**HDGFL2 (Hepatoma-derived growth factor-related protein 2), Homo sapiens [Q7Z4V5] (entries 1 to 239 of 958)**

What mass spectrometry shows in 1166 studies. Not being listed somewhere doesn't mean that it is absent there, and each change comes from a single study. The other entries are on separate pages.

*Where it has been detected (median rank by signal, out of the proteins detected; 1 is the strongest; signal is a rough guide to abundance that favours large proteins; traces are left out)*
* pluripotent stem cell-derived neurons — #250 of 4100 (1 study)
* colon cancer cells — #380 of 6100 (1 study)
* KCNR cells — #500 of 8700 (1 study)
* iPSC-derived neural cells — #480 of 8300 (1 study)
* MAST109 cells — #500 of 8700 (1 study)
* Mast97 cells — #510 of 8700 (1 study)
* HEK293 Flp-In cells — #520 of 8400 (1 study)
* KM12L4a cells — #500 of 5600 (1 study)
* NT2 cells — #520 of 6100 (2 studies, 410 to 620)
* mammary xenograft tumor (Homo sapiens with Mus musculus) — #630 of 8100 (1 study)
* BT40 cells — #490 of 4600 (1 study)
* fibroblasts (Homo sapiens with Human betaherpesvirus 5) — #610 of 6900 (1 study)
* NCI-H929 cells — #700 of 8500 (1 study)
* astrocytes (Homo sapiens with Human immunodeficiency virus 1 with Severe acute respiratory syndrome coronavirus 2) — #570 of 5600 (1 study)
* T2 cells — #540 of 4700 (1 study)
* hESC-derived organoids — #690 of 7200 (1 study)
* iPSC-derived neuronal cells — #720 of 7600 (1 study)
* CHME3 cells — #510 of 3800 (1 study)
* LNCaP AI cells — #680 of 6700 (1 study)
* NCI-H660 cells — #810 of 9500 (1 study)
* astrocytes (Homo sapiens with Severe acute respiratory syndrome coronavirus 2) — #630 of 5600 (1 study)
* iPSC-derived neurons — #690 of 6600 (5 studies, 440 to 1900)
* RCC4 cells — #680 of 6300 (1 study)
* dermal microvascular endothelial cells — #700 of 6700 (2 studies, 340 to 1100)
* iPSC-derived astrocytes (Homo sapiens with JC polyomavirus) — #760 of 7600 (1 study)
* diffuse intrinsic pontine glioma cells — #440 of 2600 (1 study)
* neural retina — #250 of 810 (1 study)
* NB1 cells — #830 of 8300 (2 studies, 690 to 960)
* pancreatic cancer cell lines — #540 of 3500 (1 study)
* EA.hy926 cells — #810 of 7900 (2 studies, 470 to 1200)
* SH-SY5Y cells — #780 of 7100 (16 studies, middle half 620 to 1400)
* kidney organoids — #580 of 3800 (2 studies, 500 to 650)
* BeWo b30 cells — #600 of 4000 (1 study)
* Flp-In 293 cells — #820 of 7700 (1 study)
* T-REx-293 cells — #800 of 7100 (2 studies, 630 to 960)
* iPSC-derived midbrain progenitor cells — #790 of 6700 (1 study)
* BT-549 cells — #740 of 5900 (4 studies, 700 to 1400)
* MOLT-4 cells — #740 of 5600 (2 studies, 710 to 760)
* JeKo-1 cells — #730 of 5500 (1 study)
* MEL202 R625G-DEG cells — #880 of 7900 (1 study)
* HMC3 cells — #900 of 8100 (2 studies, 800 to 1000)
* iPSC-derived myoblasts — #760 of 5700 (1 study)
* acute myeloid leukemia cells — #660 of 4300 (1 study)
* iPSC-derived cardiomyocytes — #800 of 6000 (7 studies, 620 to 1600)
* choroid plexus organoids — #820 of 6300 (1 study)
* TEX cells — #850 of 6800 (1 study)
* Hep3B2.1-7 cells — #840 of 6600 (1 study)
* LPS141 cells — #850 of 6600 (1 study)
* pericytes (Homo sapiens with Severe acute respiratory syndrome coronavirus 2) — #840 of 6500 (1 study)
* Hs 578T cells — #780 of 5600 (2 studies, 760 to 810)
* A549 cells (Homo sapiens with Influenza A virus) — #970 of 8600 (3 studies, 900 to 2800)
* NBL-S cells — #670 of 3900 (1 study)
* stem cell-derived islets — #730 of 4700 (1 study)
* NALM-6 cells — #970 of 8100 (1 study)
* LGG275 astrocytoma cells — #790 of 5300 (1 study)
* trophectoderm-like cells — #1000 of 8600 (1 study)
* pericytes (Homo sapiens with Human immunodeficiency virus 1 with Severe acute respiratory syndrome coronavirus 2) — #890 of 6500 (1 study)
* SK-N-BE(2) cells (Homo sapiens with Human alphaherpesvirus 3) — #840 of 5600 (1 study)
* AMO-1 cells — #720 of 3900 (2 studies, 460 to 980)
* tumor — #910 of 6200 (1 study)
* A375R cells — #870 of 5600 (1 study)
* A2780 cells — #910 of 6100 (4 studies, 500 to 1300)
* KBM-7 cells — #1000 of 7500 (1 study)
* ovarian clear cell carcinoma cells — #920 of 6100 (1 study)
* skin-derived mast cells — #750 of 4100 (1 study)
* kidney tubules — #840 of 5000 (1 study)
* H9 embryonic stem cells — #800 of 4600 (1 study)
* cardiac organoids — #870 of 5200 (2 studies, 550 to 1200)
* embryoid bodies — #1000 of 7200 (1 study)
* midbrain organoids — #810 of 4400 (2 studies, 680 to 950)
* GP2d cells — #970 of 6200 (1 study)
* HFFF-TERT fibroblasts — #1000 of 6900 (2 studies, 710 to 1300)
* neural stem cell spheroids — #650 of 2600 (1 study)
* Huh7 cells (Homo sapiens with MERS coronavirus) — #1000 of 6900 (1 study)
* B cells — #680 of 2900 (3 studies, 520 to 710)
* renal proximal tubular epithelial cells — #1100 of 7500 (1 study)
* HEK293T cells — #940 of 5400 (44 studies, middle half 660 to 1400)
* SEM cells — #1200 of 8100 (1 study)
* iPSC-derived cardiac cells — #1100 of 6800 (1 study)
* HFFF2 cells — #1100 of 6700 (1 study)
* renal proximal tubular epithelial cells (Homo sapiens with BK polyomavirus) — #1100 of 7500 (1 study)
* telencephalic organoids — #1000 of 5900 (1 study)
* ERα-CALUX cells — #900 of 4700 (1 study)
* CD34+ hematopoietic stem/progenitor cells — #1100 of 7000 (1 study)
* HFFF-TERT fibroblasts (Homo sapiens with Vaccinia virus) — #1100 of 6900 (2 studies, 770 to 1400)
* OVCAR-3 cells — #1100 of 7300 (3 studies, 760 to 1600)
* umbilical vein endothelial cells — #960 of 5400 (5 studies, 750 to 1900)
* JJN-3 cells — #1200 of 8400 (1 study)
* HFFF2 cells (Homo sapiens with Human betaherpesvirus 5) — #1100 of 6800 (1 study)
* OVCAR-8 cells — #1100 of 6300 (2 studies, 630 to 1500)
* lymphoma cell lines — #1300 of 9100 (1 study)
* mobilized peripheral blood CD34+ cells — #1200 of 8300 (1 study)
* pluripotent stem cells — #1000 of 5600 (1 study)
* HEK293 cells — #990 of 5400 (49 studies, middle half 830 to 1500)
* Ishikawa cells — #990 of 5400 (2 studies, 540 to 1400)
* lentoid bodies — #1300 of 8700 (1 study)
* NCI-H2030 cells — #1000 of 5600 (2 studies, 770 to 1300)
* HFFF-TERT fibroblasts (Homo sapiens with Human betaherpesvirus 5) — #1100 of 7000 (2 studies, 1100 to 1200)
* neural progenitor cells — #1100 of 6500 (4 studies, 640 to 1300)
* 1BR3-hTERT cells — #1200 of 7400 (1 study)
* U937 cells — #1000 of 5400 (6 studies, 840 to 1700)
* H1688 cells — #640 of 2200 (1 study)
* head and neck squamous cell carcinoma tumor — #1300 of 9200 (1 study)
* iPSC-derived retinal pigment epithelium — #1200 of 7600 (1 study)
* GSC456 glioblastoma stem cells — #1200 of 7000 (1 study)
* NLF cells — #840 of 3600 (1 study)
* differentiated neural progenitor cells — #1100 of 5900 (1 study)
* aortic smooth muscle cells — #1000 of 5300 (1 study)
* SNU-C5 cells (Homo sapiens with Escherichia coli) — #1400 of 9100 (1 study)
* T-ALL cells — #650 of 2100 (1 study)
* KG-1a cells — #1100 of 6000 (1 study)
* TIG-3 cells — #1200 of 6700 (1 study)
* HaCaT cells (Homo sapiens with Human alphaherpesvirus 1) — #1100 of 5800 (1 study)
* H1299 cells — #1200 of 7300 (3 studies, 110 to 2000)
* CD4+ T cells — #1000 of 5200 (4 studies, 690 to 1300)
* HAP1 cells — #1200 of 7000 (12 studies, middle half 1000 to 1600)
* U1 cells (Homo sapiens with Human immunodeficiency virus 1) — #1200 of 6400 (1 study)
* A549-ACE2 cells (Homo sapiens with Severe acute respiratory syndrome coronavirus 2) — #1100 of 5700 (3 studies, 1100 to 1500)
* SNU-C5 cells — #1300 of 8000 (1 study)
* breast — #1200 of 6600 (2 studies, 960 to 1400)
* MM.1S cells — #1100 of 5400 (7 studies, 670 to 1500)
* stem cell-derived cerebral organoids — #1100 of 5600 (1 study)
* fibroblasts (Homo sapiens with Murine respirovirus) — #1300 of 7300 (1 study)
* HCT-15 cells — #1100 of 5900 (2 studies, 740 to 1500)
* RD cells — #1300 of 7700 (2 studies, 1200 to 1400)
* AML blasts — #1100 of 5800 (2 studies, 800 to 1500)
* MCF7 and T47D cells — #1300 of 7400 (1 study)
* OPM-2 cells — #1300 of 8100 (1 study)
* iPSC-derived cardioids — #1000 of 4600 (1 study)
* Kasumi-1 cells — #1000 of 4500 (3 studies, 890 to 1600)
* mammary epithelial and breast cancer cell lines — #980 of 4300 (1 study)
* Huh7 xenograft tumor (Homo sapiens with Mus musculus) — #1000 of 4400 (1 study)
* dermal fibroblasts — #1100 of 5700 (8 studies, middle half 800 to 1800)
* embryonic stem cells — #1300 of 7100 (6 studies, 590 to 3100)
* iPS cells — #870 of 3400 (5 studies, 440 to 1100)
* naive B cells — #650 of 1800 (1 study)
* MNT-1 cells — #1200 of 5800 (2 studies, 540 to 1800)
* SK-N-SH cells (Homo sapiens with Severe acute respiratory syndrome coronavirus 2) — #1000 of 4600 (1 study)
* pancreatic islets — #1000 of 4700 (3 studies, 530 to 1900)
* pancreatic neuroendocrine neoplasm — #1300 of 7000 (1 study)
* Merkel cell carcinoma xenograft tumor (Homo sapiens with Mus musculus) — #1600 of 11000 (1 study)
* SNU-423 cells — #1300 of 6600 (1 study)
* DKFZ-BT40 cells — #1200 of 5600 (1 study)
* MO3.13 cells — #680 of 1800 (2 studies, 480 to 870)
* induced pluripotent stem cells — #1300 of 7200 (19 studies, middle half 870 to 1800)
* MOLM-13 cells — #1400 of 7600 (2 studies)
* urinary bladder — #1100 of 4600 (1 study)
* DAOY cells — #1200 of 5900 (2 studies, 520 to 1900)
* SeAx cells — #940 of 3500 (1 study)
* MV4-11 cells — #1300 of 6300 (6 studies, 800 to 2400)
* OCI-AML5 cells — #1200 of 5900 (1 study)
* testis — #1200 of 5700 (1 study)
* thymus — #890 of 3100 (1 study)
* coronary artery endothelial cells — #1100 of 4700 (3 studies, 1100 to 1800)
* A549-ACE2 cells — #1200 of 5700 (3 studies, 1100 to 1600)
* BJ-5ta cells — #1300 of 6400 (1 study)
* leukemic stem/progenitor cells — #1400 of 7800 (1 study)
* Huh7 cells — #1400 of 7300 (10 studies, middle half 1200 to 1800)
* cerebral organoids — #1200 of 5400 (9 studies, middle half 680 to 2000)
* Mono-Mac-6 cells — #1300 of 6000 (1 study)
* SK-MEL-239 cells — #1100 of 4700 (1 study)
* cortical organoids — #1100 of 4900 (4 studies, 730 to 1500)
* Jurkat cells — #1200 of 5600 (19 studies, middle half 1100 to 1500)
* HMy2.C1R cells — #1400 of 7700 (1 study)
* frontal lobe — #890 of 3000 (1 study)
* ME-1 cells — #1300 of 5800 (1 study)
* 293T cells (Homo sapiens with Severe acute respiratory syndrome coronavirus 2) — #1400 of 7600 (1 study)
* endothelial cells — #1100 of 4300 (1 study)
* iPSC-derived cardiomyocyte differentiation culture — #1100 of 4400 (1 study)
* hTERT RPE-1 cells — #1400 of 7100 (3 studies, 1000 to 1400)
* HFF-1 cells — #1100 of 4700 (4 studies, 880 to 1800)
* pericytes — #1400 of 6500 (1 study)
* RC-K8 cells — #1500 of 7800 (1 study)
* hCMEC/D3 cells — #1200 of 5500 (2 studies, 1200 to 1300)
* MM6 cells — #1300 of 5900 (1 study)
* lung airway cells — #650 of 1500 (1 study)
* Flp-In T-REx 293 cells — #1600 of 8300 (1 study)
* fibroblasts — #1400 of 6800 (5 studies, 890 to 3300)
* proximal tubular epithelial cells — #1400 of 6400 (1 study)
* 451Lu cells — #1100 of 4000 (1 study)
* PNT1A cells — #1200 of 5300 (1 study)
* mesenchymal stem cells — #1400 of 6300 (3 studies, 1200 to 1600)
* HFF-1 cells (Homo sapiens with Human betaherpesvirus 5) — #1200 of 5100 (1 study)
* SKOV3-IP1 cells — #1400 of 6300 (1 study)
* OMM2.3 cells — #990 of 3300 (1 study)
* OCI-AML3 cells — #1100 of 4300 (3 studies, 930 to 1600)
* MCF7-TR cells — #620 of 1300 (1 study)
* Huh7 cells (Homo sapiens with SARS coronavirus) — #1400 of 6500 (1 study)
* ovarian tumor — #1500 of 7300 (3 studies, 1400 to 1700)
* SK-N-BE(2) cells — #1400 of 6600 (2 studies, 820 to 2000)
* neurons — #1300 of 5800 (1 study)
* EOL-1 cells — #1300 of 5900 (1 study)
* SKM-1 cells — #1400 of 6000 (1 study)
* N/TERT-1 keratinocytes — #1500 of 6900 (1 study)
* neural stem cells — #1600 of 8400 (2 studies, 1600 to 1700)
* WaGa cells (Homo sapiens with Merkel cell polyomavirus) — #1100 of 4200 (1 study)
* internal thoracic artery endothelial cells — #970 of 3000 (1 study)
* peripheral blood mononuclear cells — #1400 of 5900 (5 studies, 1100 to 2400)
* kidney tubular epithelial cells — #1700 of 9200 (1 study)
* IGROV1 cells — #1300 of 5200 (1 study)
* patient-derived glioblastoma cells — #1200 of 4100 (1 study)
* double-positive cells — #1400 of 5800 (1 study)
* SK-N-SH cells — #1000 of 3300 (1 study)
* RS4;11 cells — #1400 of 5800 (1 study)
* cervical squamous cell carcinoma cells — #1500 of 6300 (1 study)
* cultured cancer cells — #1700 of 8300 (1 study)
* H1792 cells — #980 of 2900 (1 study)
* Expi293F cells — #1100 of 3400 (1 study)
* neuroepithelial stem cells — #1000 of 3200 (1 study)
* U-87 MG cells — #1600 of 7400 (3 studies, 1400 to 4100)
* glioblastoma stem cells — #1000 of 2900 (2 studies, 800 to 1200)
* SK-MEL-147 cells — #1600 of 8000 (1 study)
* Purkinje cells — #1100 of 3400 (1 study)
* SK-N-SH cells (Homo sapiens with West Nile virus) — #1000 of 3200 (1 study)
* intermediate monocytes — #1200 of 4100 (1 study)
* 22Rv1 cells — #1300 of 5100 (7 studies, 400 to 2000)
* OKF6/TERT1 cells — #1200 of 4100 (1 study)
* naive T cells — #1400 of 5400 (1 study)
* skeletal muscle organoids — #560 of 920 (1 study)
* MIA PaCa-2 cells — #1500 of 6100 (9 studies, middle half 1300 to 1700)
* MRC-5 cells (Homo sapiens with Simian adenovirus Y25 with Severe acute respiratory syndrome coronavirus 2) — #1400 of 5900 (1 study)
* SU-DIPGXIII cells — #960 of 2600 (1 study)
* ML-2 cells — #1400 of 5800 (1 study)
* memory T cells — #1400 of 5500 (1 study)
* brain — #1400 of 5700 (2 studies, 890 to 2000)
* skin fibroblasts — #1200 of 4100 (6 studies, 660 to 1700)
* AC16 cells (Homo sapiens with Severe acute respiratory syndrome coronavirus 2) — #1300 of 4400 (1 study)
* SK-N-SH cells (Homo sapiens with Japanese encephalitis virus) — #1100 of 3200 (1 study)
* granulosa cells — #1200 of 4000 (4 studies, 730 to 1700)
* urothelial cells — #1700 of 7500 (1 study)
* OCI-Ly1 cells — #1700 of 7900 (1 study)
* lung microvascular endothelial cells — #1300 of 4600 (1 study)
* endothelial colony forming cells — #1800 of 8300 (1 study)
* cultured breast cell line — #1600 of 6900 (1 study)
* H1975 cells — #1100 of 3000 (1 study)
* pancreatic cancer cells — #1500 of 6300 (3 studies, 1200 to 2500)
* A673 cells — #1500 of 5900 (2 studies)
* nasal mucosa — #1200 of 4000 (1 study)
* TT cells — #1800 of 8100 (1 study)